Proteins in small extracellular vesicles from unstimulated human iPSC-derived astrocytes, day 7 (1 to 269 of 2696)

Human iPSC-derived astrocytes were kept in their normal medium without cytokines, as the resting control for cultures stimulated with TNF-α and IL-1β. After seven days, small extracellular vesicles were isolated from the culture medium by differential ultracentrifugation and analysed by label-free mass spectrometry.

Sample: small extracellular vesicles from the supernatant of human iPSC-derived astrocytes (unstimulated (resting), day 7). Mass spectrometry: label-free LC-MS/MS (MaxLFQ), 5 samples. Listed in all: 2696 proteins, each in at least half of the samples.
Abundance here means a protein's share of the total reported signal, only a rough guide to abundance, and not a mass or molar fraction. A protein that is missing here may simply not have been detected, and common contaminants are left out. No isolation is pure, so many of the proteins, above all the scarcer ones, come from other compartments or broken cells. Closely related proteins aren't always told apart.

Annexin A2 (ANXA2/ANXA2P2)  3.3%, annotated in: secreted and extracellular space
Actin gamma 1 (ACTG1)  3.1%
Tenascin (TNC)  2.1%, annotated in: secreted and extracellular space
Moesin (MSN)  2%, annotated in: cell membrane and cytoplasm
Vimentin (VIM)  1.5%, annotated in: cytoplasm and cytoskeleton
Filamin-A (FLNA)  1.3%, annotated in: cytoplasm and cell cortex
Integrin beta-1 (ITGB1)  1.2%, annotated in: cell membrane and cell projection
Guanine nucleotide-binding protein G(I)/G(S)/G(T) subunit beta-1 (GNB1)  1.2%
Galectin-3-binding protein (LGALS3BP)  1.1%, annotated in: secreted and extracellular space
Annexin A6 (ANXA6)  1.1%, annotated in: cytoplasm and melanosome
14-3-3 protein epsilon (YWHAE)  1.1%, annotated in: nucleus and cytoplasm
Cofilin-1 (CFL1)  1.1%, annotated in: nucleus and cytoplasm
Pyruvate kinase PKM (PKM)  1.1%, annotated in: cytoplasm and nucleus
Neuroblast differentiation-associated protein AHNAK (AHNAK)  1%, annotated in: nucleus
Beta-actin-like protein 2 (ACTBL2)  0.96%, annotated in: cytoplasm and cytoskeleton
CD44 antigen (CD44)  0.94%, annotated in: cell membrane and cell projection
Alpha-enolase (ENO1)  0.87%, annotated in: cytoplasm and cell membrane
Annexin A5 (ANXA5)  0.86%
Prominin-1 (PROM1)  0.85%, annotated in: apical cell membrane and cell projection
Inactive tyrosine-protein kinase 7 (PTK7)  0.84%, annotated in: membrane and cell junction
Brain acid soluble protein 1 (BASP1)  0.82%, annotated in: cell membrane and cell projection
EGF-like repeat and discoidin I-like domain-containing protein 3 (EDIL3)  0.76%, annotated in: secreted
5'-nucleotidase (NT5E)  0.74%, annotated in: cell membrane
Annexin A1 (ANXA1)  0.74%, annotated in: nucleus and cytoplasm
Prostaglandin F2 receptor negative regulator (PTGFRN)  0.73%, annotated in: endoplasmic reticulum and Golgi
Glyceraldehyde-3-phosphate dehydrogenase (GAPDH)  0.72%, annotated in: cytoplasm and cytosol
14-3-3 protein zeta/delta (YWHAZ)  0.7%, annotated in: cytoplasm and melanosome
Vinculin (VCL)  0.68%, annotated in: cell membrane and cell junction
Amino acid transporter heavy chain SLC3A2 (SLC3A2)  0.66%, annotated in: apical cell membrane and cell membrane
Chloride intracellular channel protein 1 (CLIC1)  0.62%, annotated in: nucleus and cytoplasm
Elongation factor 1-alpha 1 (EEF1A1/EEF1A1P5)  0.62%, annotated in: cytoplasm and nucleus
Ubiquitin-ribosomal protein eS31 fusion protein (RPS27A)  0.61%, annotated in: cytoplasm and nucleus
Integrin alpha-V (ITGAV)  0.61%, annotated in: cell membrane and cell junction
Fibronectin (FN1)  0.6%, annotated in: secreted and extracellular space
Calmodulin-3 (CALM3/CALM2/CALM1)  0.59%, annotated in: cytoplasm and cytoskeleton
Myristoylated alanine-rich C-kinase substrate (MARCKS)  0.59%, annotated in: cell membrane and cytoplasm
Lactadherin (MFGE8)  0.57%, annotated in: membrane and secreted
Heat shock protein family A (Hsp70) member 8 (HSPA8)  0.55%
Guanine nucleotide-binding protein G(s) subunit alpha isoforms XLas (GNAS)  0.55%, annotated in: cell membrane and apical cell membrane
Sodium/potassium-transporting ATPase subunit alpha-1 (ATP1A1)  0.54%, annotated in: cell membrane and basolateral cell membrane
Integrin alpha-3 (ITGA3)  0.53%, annotated in: cell membrane and cell projection
Heat shock protein HSP 90-beta (HSP90AB1)  0.53%, annotated in: cytoplasm and melanosome
Catenin alpha-1 (CTNNA1)  0.5%, annotated in: cytoplasm and cytoskeleton
Chloride intracellular channel protein 4 (CLIC4)  0.47%, annotated in: cytoplasm and cytoskeleton
Dihydropyrimidinase-related protein 2 (DPYSL2)  0.47%, annotated in: cytoplasm and cytosol
Tubulin alpha-4A chain (TUBA4A)  0.47%, annotated in: cytoplasm and cytoskeleton
Creatine kinase B-type (CKB)  0.45%, annotated in: cytoplasm and cytosol
Teneurin-3 (TENM3)  0.45%, annotated in: cell membrane and cell projection
Transgelin (TAGLN)  0.44%, annotated in: cytoplasm
Protocadherin Fat 1 (FAT1)  0.44%, annotated in: cell membrane and nucleus
WD repeat-containing protein 1 (WDR1)  0.44%, annotated in: cytoplasm and cytoskeleton
Talin-1 (TLN1)  0.44%, annotated in: cell projection and ruffle membrane
Raftlin (RFTN1)  0.41%, annotated in: cell membrane and cytoplasm
Peptidyl-prolyl cis-trans isomerase A (PPIA)  0.4%, annotated in: cytoplasm and secreted
Na(+)/H(+) exchange regulatory cofactor NHE-RF1 (NHERF1)  0.4%, annotated in: cytoplasm and apical cell membrane
EH domain-containing protein 1 (EHD1)  0.4%, annotated in: recycling endosome membrane and early endosome membrane
Rab GDP dissociation inhibitor beta (GDI2)  0.4%, annotated in: cytoplasm and membrane
Thy-1 membrane glycoprotein (THY1)  0.39%, annotated in: cell membrane
Tubulin beta-4B chain (TUBB4B)  0.39%, annotated in: cytoplasm and cytoskeleton
Ras GTPase-activating-like protein IQGAP1 (IQGAP1)  0.39%, annotated in: cell membrane and nucleus
Alpha-actinin-4 (ACTN4)  0.37%, annotated in: nucleus and cytoplasm
Radixin (RDX)  0.37%, annotated in: cell membrane and cytoplasm
Guanine nucleotide-binding protein G(i) subunit alpha-3 (GNAI3)  0.37%, annotated in: cytoplasm and cell membrane
Plasma membrane calcium-transporting ATPase 4 (ATP2B4)  0.36%, annotated in: cell membrane and cell projection
Clusterin (CLU)  0.36%, annotated in: secreted and cytoplasm
Catenin beta-1 (CTNNB1)  0.36%, annotated in: cytoplasm and nucleus
Fatty acid-binding protein, brain (FABP7)  0.36%, annotated in: cytoplasm
Syntenin-1 (SDCBP)  0.35%, annotated in: cell junction and focal adhesion
Profilin-1 (PFN1)  0.35%, annotated in: cytoplasm and cytoskeleton
Dihydropyrimidinase-related protein 3 (DPYSL3)  0.34%, annotated in: cytoplasm and cell projection
Myosin-9 (MYH9)  0.34%, annotated in: cytoplasm and cytoskeleton
Clathrin heavy chain 1 (CLTC)  0.34%, annotated in: cytoplasmic vesicle membrane and membrane
Plexin-B2 (PLXNB2)  0.33%, annotated in: cell membrane
CD166 antigen (ALCAM)  0.33%, annotated in: cell membrane and cell projection
Golgi-associated plant pathogenesis-related protein 1 (GLIPR2)  0.32%, annotated in: Golgi
Guanine nucleotide-binding protein G(o) subunit alpha (GNAO1)  0.31%, annotated in: cell membrane and membrane
Cytoplasmic dynein 1 heavy chain 1 (DYNC1H1)  0.29%, annotated in: cytoplasm and cytoskeleton
Fascin (FSCN1)  0.28%, annotated in: cytoplasm and cytosol
Elongation factor 2 (EEF2)  0.28%, annotated in: cytoplasm and nucleus
CD59 glycoprotein (CD59)  0.27%, annotated in: cell membrane and secreted
Fructose-bisphosphate aldolase A (ALDOA)  0.26%, annotated in: cytoplasm and myofibril
14-3-3 protein theta (YWHAQ)  0.26%, annotated in: cytoplasm
Triosephosphate isomerase (TPI1)  0.26%, annotated in: cytoplasm
Galectin-1 (LGALS1)  0.26%, annotated in: secreted and extracellular space
14-3-3 protein gamma (YWHAG)  0.25%, annotated in: cytoplasm and cytosol
Ephrin type-A receptor 2 (EPHA2)  0.24%, annotated in: cell membrane and cell projection
Neuromodulin (GAP43)  0.24%, annotated in: cell membrane and cell projection
Integrin alpha-7 (ITGA7)  0.24%, annotated in: membrane
HLA class I histocompatibility antigen, A alpha chain (HLA-A)  0.24%, annotated in: cell membrane and endoplasmic reticulum
Programmed cell death 6-interacting protein (PDCD6IP)  0.24%, annotated in: cytoplasm and cytosol
Prolow-density lipoprotein receptor-related protein 1 (LRP1)  0.23%, annotated in: cell membrane and membrane
Adenosylhomocysteinase (AHCY)  0.23%, annotated in: cytoplasm and melanosome
2',3'-cyclic-nucleotide 3'-phosphodiesterase (CNP)  0.23%, annotated in: membrane and melanosome
L-lactate dehydrogenase B chain (LDHB)  0.23%, annotated in: cytoplasm and mitochondrion
Ezrin (EZR)  0.22%, annotated in: apical cell membrane and cell projection
Heat shock 70 kDa protein 1B (HSPA1B/HSPA1A)  0.22%, annotated in: cytoplasm and cytoskeleton
Agrin (AGRN)  0.22%, annotated in: secreted and extracellular space
HLA class I histocompatibility antigen, B alpha chain (HLA-B)  0.22%, annotated in: cell membrane and endoplasmic reticulum
Fatty acid synthase (FASN)  0.21%, annotated in: cytoplasm and melanosome
Alpha-actinin-1 (ACTN1)  0.21%, annotated in: cytoplasm and cytoskeleton
Leukocyte surface antigen CD47 (CD47)  0.2%, annotated in: cell membrane
Glypican-4 (GPC4)  0.2%, annotated in: cell membrane and secreted
Endoplasmic reticulum chaperone BiP (HSPA5)  0.2%, annotated in: endoplasmic reticulum and melanosome
Gap junction alpha-1 protein (GJA1)  0.2%, annotated in: cell membrane and cell junction
Teneurin-2 (TENM2)  0.2%, annotated in: cell membrane and presynaptic cell membrane
Heat shock protein HSP 90-alpha (HSP90AA1)  0.2%, annotated in: nucleus and cytoplasm
Basement membrane-specific heparan sulfate proteoglycan core protein (HSPG2)  0.2%, annotated in: secreted and extracellular space
Basigin (BSG)  0.19%, annotated in: melanosome and cell membrane
Immunoglobulin superfamily member 8 (IGSF8)  0.19%, annotated in: cell membrane
CD99 antigen (CD99)  0.19%, annotated in: membrane
Integrin alpha-4 (ITGA4)  0.19%, annotated in: membrane
Guanine nucleotide-binding protein G(I)/G(S)/G(O) subunit gamma-12 (GNG12)  0.19%, annotated in: cell membrane
Plectin (PLEC)  0.18%, annotated in: cytoplasm and cytoskeleton
Myoferlin (MYOF)  0.18%, annotated in: cell membrane and nucleus
Band 4.1-like protein 3 (EPB41L3)  0.18%, annotated in: cytoplasm and cytoskeleton
Phosphoglycerate kinase 1 (PGK1)  0.18%, annotated in: cytoplasm and cytosol
Spectrin beta chain, non-erythrocytic 1 (SPTBN1)  0.18%, annotated in: cytoplasm and cytoskeleton
Tubulin beta-2B chain (TUBB2B)  0.17%, annotated in: cytoplasm and cytoskeleton
Ubiquitin carboxyl-terminal hydrolase isozyme L1 (UCHL1)  0.17%, annotated in: cytoplasm and endoplasmic reticulum
Guanine nucleotide-binding protein subunit beta-4 (GNB4)  0.17%
Glutathione S-transferase P (GSTP1)  0.17%, annotated in: cytoplasm and mitochondrion
Laminin subunit gamma-1 (LAMC1)  0.16%, annotated in: secreted and extracellular space
Cadherin-2 (CDH2)  0.16%, annotated in: cell membrane and sarcolemma
Adenylyl cyclase-associated protein 1 (CAP1)  0.16%, annotated in: cell membrane
Protein AHNAK2 (AHNAK2)  0.16%, annotated in: nucleus
Glypican-1 (GPC1)  0.16%, annotated in: cell membrane and endosome
Ras-related protein Rab-10 (RAB10)  0.16%, annotated in: cytoplasmic vesicle membrane and Golgi
CD9 antigen (CD9)  0.16%, annotated in: cell membrane and membrane
Transitional endoplasmic reticulum ATPase (VCP)  0.15%, annotated in: cytoplasm and cytosol
DBH-like monooxygenase protein 1 (MOXD1)  0.15%, annotated in: endoplasmic reticulum
Synaptic vesicle membrane protein VAT-1 homolog (VAT1)  0.15%, annotated in: cytoplasm and mitochondrion
HLA class II histocompatibility antigen, DR alpha chain (HLA-DRA)  0.15%, annotated in: cell membrane and endoplasmic reticulum
Neuronal membrane glycoprotein M6-b (GPM6B)  0.14%, annotated in: cell membrane
Histone H4 (H4C1)  0.14%, annotated in: nucleus and chromosome
Disco-interacting protein 2 homolog B (DIP2B)  0.14%, annotated in: cell projection and dendrite
14-3-3 protein beta/alpha (YWHAB)  0.14%, annotated in: cytoplasm and melanosome
Rab GDP dissociation inhibitor alpha (GDI1)  0.14%, annotated in: cytoplasm and Golgi
Collagen alpha-1(I) chain (COL1A1)  0.14%, annotated in: secreted and extracellular space
Integrin beta-8 (ITGB8)  0.14%, annotated in: cell membrane
CD151 antigen (CD151)  0.14%, annotated in: cell membrane
Ubiquitin-like modifier-activating enzyme 1 (UBA1)  0.14%, annotated in: cytoplasm and mitochondrion
Transforming protein RhoA (RHOA)  0.14%, annotated in: cell membrane and cytoplasm
Neutral amino acid transporter A (SLC1A4)  0.13%, annotated in: membrane and melanosome
Fermitin family homolog 2 (FERMT2)  0.13%, annotated in: cytoplasm and cell cortex
Phosphatidylethanolamine-binding protein 1 (PEBP1)  0.13%, annotated in: cytoplasm
Microtubule-associated protein 1B (MAP1B)  0.13%, annotated in: cytoplasm and cytoskeleton
Histone H2B type 1-L (H2BC13/H2BC14/H2BC15/…)  0.13%, annotated in: nucleus and chromosome
Peroxiredoxin-1 (PRDX1)  0.13%, annotated in: cytoplasm and melanosome
6-phosphogluconate dehydrogenase, decarboxylating (PGD)  0.13%, annotated in: cytoplasm
Ras-related protein Rap-1b (RAP1B/RAP1BL)  0.13%, annotated in: cell membrane and cytoplasm
N(G),N(G)-dimethylarginine dimethylaminohydrolase 1 (DDAH1)  0.12%
Cell division control protein 42 homolog (CDC42)  0.12%, annotated in: cell membrane and cytoplasm
Ras-related C3 botulinum toxin substrate 1 (RAC1/RAC2)  0.12%, annotated in: cell membrane and melanosome
Filamin-B (FLNB)  0.12%, annotated in: cytoplasm and cell cortex
Serine protease HTRA1 (HTRA1)  0.12%, annotated in: cell membrane and secreted
Cadherin-13 (CDH13)  0.12%, annotated in: cell membrane and cytoplasm
Neuronal cell adhesion molecule (NRCAM)  0.12%, annotated in: cell membrane and cell projection
Adenylate kinase isoenzyme 1 (AK1)  0.12%, annotated in: cytoplasm
Neuronal membrane glycoprotein M6-a (GPM6A)  0.12%, annotated in: cell membrane and cell projection
Ras-related protein Rab-6B (RAB6B)  0.12%, annotated in: Golgi and endoplasmic reticulum
Ras-related protein Rab-7a (RAB7A)  0.12%, annotated in: cytoplasmic vesicle and phagosome membrane
Aldehyde dehydrogenase 1A1 (ALDH1A1)  0.12%, annotated in: cytoplasm and cytosol
Filamin-C (FLNC)  0.12%, annotated in: cytoplasm and membrane
Podocalyxin (PODXL)  0.11%, annotated in: apical cell membrane and cell projection
Destrin (DSTN)  0.11%
Lethal(2) giant larvae protein homolog 1 (LLGL1)  0.11%, annotated in: early endosome membrane and Golgi
Calnexin (CANX)  0.11%, annotated in: endoplasmic reticulum and mitochondrion
FERM, ARHGEF and pleckstrin domain-containing protein 1 (FARP1)  0.11%, annotated in: cell membrane and synapse
Transketolase (TKT)  0.11%
Cysteine-rich protein 2 (CRIP2)  0.11%
Cell adhesion molecule 1 (CADM1)  0.11%, annotated in: cell membrane and synapse
Protein tweety homolog 1 (TTYH1)  0.1%, annotated in: cell membrane
Major vault protein (MVP)  0.1%, annotated in: cytoplasm and nucleus
CD81 antigen (CD81)  0.1%, annotated in: cell membrane and basolateral cell membrane
Nck-associated protein 1 (NCKAP1)  0.1%, annotated in: cell membrane and cell projection
Myosin light polypeptide 6 (MYL6)  0.1%
Neural cell adhesion molecule 1 (NCAM1)  0.1%, annotated in: cell membrane and secreted
A-kinase anchor protein 12 (AKAP12)  0.1%, annotated in: cytoplasm and cell cortex
Peripheral plasma membrane protein CASK (CASK)  0.1%, annotated in: nucleus and cytoplasm
Laminin subunit beta-1 (LAMB1)  0.099%, annotated in: secreted and extracellular space
Rho GDP-dissociation inhibitor 1 (ARHGDIA)  0.099%, annotated in: cytoplasm
Phosphoglycerate mutase 1 (PGAM1)  0.098%
Catenin alpha-2 (CTNNA2)  0.098%, annotated in: cell membrane and cytoplasm
Neutral amino acid transporter B(0) (SLC1A5)  0.096%, annotated in: cell membrane and melanosome
Hexokinase-1 (HK1)  0.094%, annotated in: mitochondrion and cytoplasm
Ras-related protein Rab-1B (RAB1B)  0.094%, annotated in: cytoplasm and membrane
Ephrin type-B receptor 2 (EPHB2)  0.092%, annotated in: cell membrane and cell projection
Tetraspanin-9 (TSPAN9)  0.091%, annotated in: membrane
Peroxiredoxin-6 (PRDX6)  0.091%, annotated in: cytoplasm and lysosome
HLA class II histocompatibility antigen, DRB1 beta chain (HLA-DRB1)  0.09%, annotated in: cell membrane and endoplasmic reticulum
Guanine nucleotide-binding protein G(q) subunit alpha (GNAQ)  0.09%, annotated in: cell membrane and Golgi
Interferon-induced transmembrane protein 3 (IFITM3)  0.089%, annotated in: cell membrane and late endosome membrane
Ras-related protein Rab-11B (RAB11B/RAB11A)  0.088%, annotated in: recycling endosome membrane and cytoplasmic vesicle
Chondroitin sulfate proteoglycan 4 (CSPG4)  0.087%, annotated in: cell membrane and apical cell membrane
Tubulin beta chain (TUBB)  0.087%, annotated in: cytoplasm and cytoskeleton
EH domain-containing protein 4 (EHD4)  0.087%, annotated in: early endosome membrane and recycling endosome membrane
SH3 domain-binding protein 4 (SH3BP4)  0.086%, annotated in: membrane and clathrin-coated pit
Unconventional myosin-Ib (MYO1B)  0.086%
Protein S100-A10 (S100A10)  0.085%
Myosin-10 (MYH10)  0.085%, annotated in: cell projection and lamellipodium
Protein tweety homolog 3 (TTYH3)  0.084%, annotated in: cell membrane
Mitogen-activated protein kinase kinase kinase kinase 4 (MAP4K4)  0.084%, annotated in: cytoplasm
AP-2 complex subunit beta (AP2B1)  0.084%, annotated in: cell membrane and membrane
Dystroglycan 1 (DAG1)  0.083%, annotated in: secreted and extracellular space
Caldesmon (CALD1)  0.083%, annotated in: cytoplasm and cytoskeleton
Intercellular adhesion molecule 1 (ICAM1)  0.082%, annotated in: membrane
Aldehyde dehydrogenase, mitochondrial (ALDH2)  0.081%, annotated in: mitochondrion
Disintegrin and metalloproteinase domain-containing protein 10 (ADAM10)  0.079%, annotated in: cell membrane and Golgi
Protein disulfide-isomerase A3 (PDIA3)  0.079%, annotated in: endoplasmic reticulum and melanosome
Disks large homolog 1 (DLG1)  0.079%, annotated in: cell membrane and basolateral cell membrane
Parkinson disease protein 7 (PARK7)  0.077%, annotated in: cell membrane and cytoplasm
Nestin (NES)  0.076%
Epidermal growth factor receptor (EGFR)  0.076%, annotated in: cell membrane and endoplasmic reticulum
Isocitrate dehydrogenase [NADP] cytoplasmic (IDH1)  0.076%, annotated in: cytoplasm and cytosol
CD63 antigen (CD63)  0.075%, found in 4 of 5, annotated in: cell membrane and lysosome
Ras-related protein Rab-5C (RAB5C)  0.074%, annotated in: cell membrane and early endosome membrane
Kinesin-1 heavy chain (KIF5B)  0.073%, annotated in: cytoplasm and cytoskeleton
Myelin proteolipid protein (PLP1)  0.072%, annotated in: cell membrane and myelin membrane
Neuroplastin (NPTN)  0.072%, annotated in: cell membrane and postsynaptic density
Plexin-D1 (PLXND1)  0.071%, annotated in: cell membrane and cell projection
Endoplasmin (HSP90B1)  0.071%, annotated in: endoplasmic reticulum and sarcoplasmic reticulum lumen
Cullin-associated NEDD8-dissociated protein 1 (CAND1)  0.071%, annotated in: cytoplasm and nucleus
T-complex protein 1 subunit theta (CCT8)  0.07%, annotated in: cytoplasm and cytoskeleton
Plexin-A1 (PLXNA1)  0.07%, annotated in: cell membrane
Cell surface glycoprotein MUC18 (MCAM)  0.07%, annotated in: membrane
Sodium/potassium-transporting ATPase subunit beta-1 (ATP1B1)  0.069%, annotated in: cell membrane and apical cell membrane
Cytoplasmic FMR1-interacting protein 2 (CYFIP2)  0.069%, annotated in: cytoplasm and nucleus
F-actin-capping protein subunit beta (CAPZB)  0.067%, annotated in: cytoplasm and cytoskeleton
Integrin beta-5 (ITGB5)  0.067%, annotated in: cell membrane
F-actin-capping protein subunit alpha-1 (CAPZA1)  0.066%, annotated in: cytoplasm and cytoskeleton
Plasma membrane calcium-transporting ATPase 1 (ATP2B1)  0.066%, annotated in: cell membrane and basolateral cell membrane
BAR/IMD domain-containing adapter protein 2 (BAIAP2)  0.065%, annotated in: cytoplasm and membrane
Microtubule actin crosslinking factor 1 (MACF1)  0.065%
Glycogen phosphorylase, brain form (PYGB)  0.065%
Gelsolin (GSN)  0.065%, annotated in: cytoplasm and cytoskeleton
CD276 antigen (CD276)  0.064%, annotated in: membrane
Band 4.1-like protein 2 (EPB41L2)  0.064%, annotated in: cytoplasm and cytoskeleton
SLIT-ROBO Rho GTPase-activating protein 2 (SRGAP2)  0.064%, annotated in: cell membrane and cell projection
Peroxiredoxin-2 (PRDX2)  0.063%, annotated in: cytoplasm
Protein Niban 2 (NIBAN2)  0.063%, annotated in: cytoplasm and cytosol
Paralemmin-1 (PALM)  0.063%, annotated in: cell membrane and cell projection
Versican core protein (VCAN)  0.063%, annotated in: secreted and extracellular space
Lysosome-associated membrane glycoprotein 1 (LAMP1)  0.063%, annotated in: lysosome and endosome membrane
Protein S100-A11 (S100A11)  0.062%, annotated in: cytoplasm and nucleus
Myelin protein zero-like protein 1 (MPZL1)  0.062%, annotated in: membrane
Eukaryotic translation initiation factor 5A-1 (EIF5A/EIF5AL1)  0.062%, annotated in: cytoplasm and nucleus
Choline transporter-like protein 2 (SLC44A2)  0.062%, annotated in: cell membrane and mitochondrion
Na(+)/H(+) exchange regulatory cofactor NHE-RF2 (NHERF2)  0.061%, annotated in: endomembrane system and nucleus
Heat shock 70 kDa protein 4 (HSPA4)  0.061%, annotated in: cytoplasm
Nucleoside diphosphate kinase B (NME2/NME2P1)  0.061%, annotated in: cytoplasm and cell projection
Stress-induced-phosphoprotein 1 (STIP1)  0.061%, annotated in: cytoplasm and nucleus
Sorcin (SRI)  0.061%, annotated in: cytoplasm and sarcoplasmic reticulum membrane
Protein lin-7 homolog C (LIN7C)  0.061%, annotated in: cell membrane and basolateral cell membrane
Drebrin (DBN1)  0.061%, annotated in: cytoplasm and cell projection
MARCKS-related protein (MARCKSL1)  0.06%, annotated in: cytoplasm and cytoskeleton
Large neutral amino acids transporter small subunit 1 (SLC7A5)  0.06%, annotated in: apical cell membrane and cell membrane
Alcohol dehydrogenase class-3 (ADH5)  0.06%, annotated in: cytoplasm
T-complex protein 1 subunit gamma (CCT3)  0.059%, annotated in: cytoplasm
Neuropilin-1 (NRP1)  0.059%, annotated in: secreted and mitochondrion
Heat shock protein beta-1 (HSPB1)  0.059%, annotated in: cytoplasm and nucleus
Glycerophosphoinositol inositolphosphodiesterase GDPD2 (GDPD2)  0.059%, annotated in: cell membrane and cytoplasm
T-complex protein 1 subunit beta (CCT2)  0.059%, annotated in: cytoplasm
F-actin-capping protein subunit alpha-2 (CAPZA2)  0.059%
Carbamoyl-phosphate synthase [ammonia], mitochondrial (CPS1)  0.059%, annotated in: mitochondrion and nucleus
Formin-like protein 2 (FMNL2)  0.058%, annotated in: cytoplasm
1-phosphatidylinositol 4,5-bisphosphate phosphodiesterase delta-1 (PLCD1)  0.058%
Actin-related protein 3 (ACTR3)  0.058%, annotated in: cytoplasm and cytoskeleton
14-3-3 protein eta (YWHAH)  0.058%
Charged multivesicular body protein 4b (CHMP4B)  0.058%, annotated in: cytoplasm and cytosol

Annexin A2, moesin, integrins, CD44, PTGFRN, lactadherin and galectin-3-binding protein are prominent, a typical signature of small extracellular vesicles. Tenascin and fibronectin are also prominent and are likely extracellular matrix that co-sediments with the vesicles. Prominin-1, a membrane protein often shed in vesicles by neural progenitor-like cells, is also abundant. The replicates are repeated cultures of astrocytes derived from only two donors, so they are not independent individuals.